## Prostaglandin E synthase 2 (Ptges2), Mesocricetus auratus

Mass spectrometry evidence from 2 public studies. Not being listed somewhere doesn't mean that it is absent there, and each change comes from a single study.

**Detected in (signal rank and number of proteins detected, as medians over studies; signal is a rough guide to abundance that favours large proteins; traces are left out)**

- inferior colliculus — no. 1500 of 5000 (1 study)
- BHK-21 cells — no. 3200 of 7000 (1 study)

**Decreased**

- 4 °C cold exposure vs 37 °C — hamster BHK-21 fibroblast cells — 1.3-fold (n=4)